## Arabidopsis thaliana PVA11 Vesicle-associated protein 1-1

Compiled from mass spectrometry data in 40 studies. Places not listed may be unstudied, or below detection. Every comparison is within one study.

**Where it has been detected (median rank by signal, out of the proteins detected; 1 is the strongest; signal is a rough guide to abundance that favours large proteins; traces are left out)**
- mature pollen — #790 of 3700 (1 study)
- cell suspension culture — #930 of 4800 (1 study)
- seed — #1500 of 7800 (1 study)
- dry seed — #1200 of 2800 (1 study)
- seedling — #1600 of 4000 (15 studies, middle half 1100 to 2200)
- root — #2000 of 5700 (6 studies, 1500 to 2900)
- cultured cells — #1800 of 3500 (3 studies, 1600 to 2100)
- whole plant — #2100 of 4600 (5 studies, 1700 to 2500)
- leaf epidermis — #2000 of 3700 (1 study)
- shoot — #2500 of 5200 (4 studies, 2000 to 3100)
- rosette — #2600 of 4600 (2 studies, 1900 to 3400)

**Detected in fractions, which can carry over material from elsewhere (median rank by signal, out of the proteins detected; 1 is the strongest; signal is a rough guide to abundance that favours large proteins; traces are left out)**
- inflorescence, nuclei-enriched extract — #430 of 3200 (1 study)
- seed, polysomes — #720 of 5300 (1 study)
- seed, monosomes — #810 of 6300 (1 study)
- root, plasma membrane — #800 of 4800 (1 study)

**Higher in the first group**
- pNHP1 line vs wild type — leaves of 28-day-old Arabidopsis thaliana plants — 1.7x (n=3)
- pNHP2 line vs wild type — leaves of 28-day-old Arabidopsis thaliana plants — 1.8x (n=3)
- 8 h high light vs normal light — leaves of 5-week-old Arabidopsis thaliana Col-0 plants — 2.2x (n=4)
- lincomycin vs untreated, in Col-0 — 6-day-old Arabidopsis thaliana Col-0 seedlings — 1.6x (n=3)

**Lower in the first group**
- imbibed (48 h) vs after-ripened seeds, monosomal fraction — seeds of Arabidopsis thaliana accession Col-0 — 3.5x (n=3)
- imbibed (48 h) vs after-ripened seeds, monosomal fraction — seeds of Arabidopsis thaliana accession Cvi-0 — 1.9x (n=3)
- 96 h white light vs 0 h (etiolated) — whole seedlings of Arabidopsis thaliana Col-0 grown 3 days in the dark — 2.2x (n=3)
- carbon starvation vs control with carbon — Arabidopsis thaliana Col-0 plants — 1.8x (n=4)
- nitrogen starvation vs control with nitrogen, in atg7 knockout — Arabidopsis thaliana plants — 2.5x (n=4)

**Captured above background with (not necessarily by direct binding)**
- PNET1-TurboID pull-down vs wild type — streptavidin pull-downs of biotinylated proteins from 4-day-old Arabidopsis thaliana seedlings — quantified only in PNET1-TurboID (n=2)